**Cyp3a11 (Cytochrome P450 3A11) in Mus musculus**

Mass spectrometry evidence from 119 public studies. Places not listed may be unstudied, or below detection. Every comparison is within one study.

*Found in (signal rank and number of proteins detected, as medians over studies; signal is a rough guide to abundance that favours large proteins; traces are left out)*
liver; no. 280 of 4500 (92 studies, middle half 170 to 500)
hepatocytes; no. 290 of 3900 (5 studies, 92 to 1200)
primary hepatocytes; no. 880 of 4900 (2 studies, 600 to 1200)
liver-recruited macrophages; no. 950 of 4600 (1 study)
intestine; no. 1400 of 6200 (2 studies, 1300 to 1400)
jejunum; no. 1900 of 7600 (2 studies, 1500 to 2300)
small intestine; no. 2100 of 6000 (2 studies, 920 to 3200)
small intestine epithelium; no. 2400 of 4900 (1 study)
gastric epithelial cells; no. 2400 of 4400 (1 study)
heart; no. 3700 of 5500 (2 studies, 2900 to 4400)

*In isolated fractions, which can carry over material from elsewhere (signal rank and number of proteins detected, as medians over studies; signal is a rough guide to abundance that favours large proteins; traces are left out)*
intestine, integral membranes; no. 72 of 1900 (1 study)
liver, cytoplasm; no. 240 of 6600 (1 study)
liver, mitochondria; no. 180 of 2200 (5 studies, 32 to 290)
liver, post-nuclear supernatant; no. 260 of 3800 (1 study)
liver, extracellular matrix; no. 230 of 2800 (1 study)
liver, nucleus; no. 350 of 2800 (1 study)
liver, membranes; no. 440 of 3500 (1 study)
liver, nuclear extract; no. 950 of 6500 (1 study)
kidney, nuclear extract; no. 1000 of 7200 (1 study)
primary hepatocytes, insoluble fraction; no. 590 of 2200 (1 study)

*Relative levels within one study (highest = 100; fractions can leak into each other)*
liver 100, kidney 17, brain 13
liver 100, brain 14, kidney 13
liver 100, small intestine 19

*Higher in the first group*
mini-gut organoids grown from mouse Lgr5+ intestinal stem cells in Matrigel | differentiated enterocyte-like state (Wnt inhibition with IWP-2) vs crypt-like state (Wnt stimulation with CHIR99021) | 710× (n=3)
mini-gut organoids grown in Matrigel from mouse Lgr5+ intestinal stem cells | differentiated (Wnt inhibition, IWP-2) vs crypt-like (Wnt stimulation, CHIR99021) | 750× (n=3)
liver of adult C57BL/6 mice | NRF1 knockout vs control | 2.4× (n=12)
liver of C57BL/6J mice | 4 weeks vs 1 week of age | 3.5× (n=10)
liver of adult male B6129SF1/J mice | Western diet with sugar water vs low-fat control diet | 3.3× (n=10)
peptidisc membrane protein library from liver of mice | high-fat diet with ethanol in drinking water vs untreated | 1.6× (n=3)
cytoplasmic fraction of livers from 3-month-old C57BL/6 mice | p62 S351A knock-in vs p62 wild type, both with hepatocyte Atg7 knockout | 3×
cytoplasmic fraction of livers from 3-month-old C57BL/6 mice | p62 T352A knock-in vs p62 wild type, both with hepatocyte Atg7 knockout | 5.4×
primary hepatocytes isolated from liver of adult male C57BL/6NTac mice and 2D-cultured vs liver of adult male C57BL/6NTac mice | 24 h 2D culture of primary hepatocytes vs whole liver | 2.5× (n=8)
small intestinal crypts of young mice | dietary restriction vs ad libitum feeding | 3.7× (n=4)

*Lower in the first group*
primary hepatocytes isolated from mouse liver, cultured | Lrrc58 siRNA B vs scramble siRNA | 1.3× (n=5)
intestinal epithelial cells isolated from the colon of mice | wild-type Citrobacter rodentium infection vs uninfected | 1.5× (n=2)
liver of C57BL/6N-background mice | Apc/Smad4 intestinal cancer cachexia vs wild-type littermates, females | 1.7× (n=2)
liver of C57BL/6N-background mice | Apc/Smad4 intestinal cancer cachexia vs wild-type littermates, males | 1.9× (n=2)
liver of BALB/c nude mice | SEKI melanoma xenograft cachexia vs tumour-free controls, females | 1.4× (n=2)
liver of BALB/c nude mice | SEKI melanoma xenograft cachexia vs tumour-free controls, males | 1.6× (n=2)
liver of mice | CDAHFD vs regular chow | 4.2× (n=6)
liver of mice fed a choline-deficient, L-amino acid-defined, high-fat diet | CGI-58 ASO vs control ASO, both on CDAHFD | 1.7× (n=6)
liver of mice | high-fat diet vs normal chow, Acod1 knockout | 3.8× (n=6)
liver of LAP-tTA/tetO-MYC mice | MYC-driven hepatocellular carcinoma (MYC on) vs normal liver (MYC off) | 1.8× (n=9)
liver of mice | HPRT1 DsiRNA lipid nanoparticles vs no lipid nanoparticles, wild type | 2.4× (n=3)
liver of mice | HPRT1 DsiRNA lipid nanoparticles vs no lipid nanoparticles, LDLR knockout | 2.1× (n=3)
liver tissue of adult male C57BL/6N mice on a high-fat diet vs liver tissue of adult male C57BL/6N mice on a chow diet | high-fat diet vs chow diet, both vehicle-treated | 3.2× (n=3)
ultrapure mitochondria isolated from liver of adult male C57BL/6N mice on a high-fat diet vs ultrapure mitochondria isolated from liver of adult male C57BL/6N mice on a chow diet | high-fat diet vs chow diet, both vehicle-treated | 8.4× (n=3)
liver of adult male C57BL/6J mice | high-fat diet vs normal chow diet | 4.8× (n=2)
liver of mice | advanced NASH (fibrotic) vs normal | 2.5× (n=8)
liver of Ldlr-deficient mice | high-fat diet vs regular chow diet, 3 months | 3× (n=6)
liver of Ldlr-deficient mice | high-fat diet vs regular chow diet, 6 months | 1.8× (n=6)
liver of mice | liver-specific Lonp1 knockout vs wild type | 3.1× (n=3)
cytoplasmic fraction of livers from 3-month-old C57BL/6 mice | hepatocyte-specific Atg7 knockout vs control | 3.7×
liver of adult male CD2F1 mice | C26 tumour-bearing cachexia vs PBS control, both vehicle-treated | 7.3× (n=4)
liver of mice | long-acting glucagon analogue vs vehicle, chow diet | quantified only in chow vehicle (n=4)
liver of mice | high-fat diet vs normal chow diet | 2.8× (n=8)
liver of mice | treadmill exercise training vs sedentary, both on a high-fat diet | 1.6× (n=8)

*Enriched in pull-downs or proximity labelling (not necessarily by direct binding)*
benzonase-treated chromatin immunoprecipitates from formaldehyde-crosslinked liver of C57BL/6N mice | BMAL1 pull-down vs IgG control, with benzonase | 2.4× (n=4)

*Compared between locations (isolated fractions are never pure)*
Mus musculus nuclear extract | kidney vs liver, ZT7 | 2.4× higher (n=3)
Mus musculus | Lgr5-high cells vs Lgr5-low cells | 7.2× lower (n=12)
hepatocytes sorted by CD73 and E-cadherin from mouse liver | lobule layer 8 vs lobule layer 1 | 9.8× lower (n=5)
Mus musculus | liver vs brain | 7.6× higher (n=2)
Mus musculus | liver vs brain | 7.3× higher (n=2)
Mus musculus membranes | lung vs liver | quantified only in Liver untreated (n=3)
Mus musculus nuclear extract | lung vs liver, ZT7 | quantified only in Liver ZT7 (n=3)
Mus musculus nuclear extract | lung vs liver, ZT10 | quantified only in Liver ZT10 (n=3)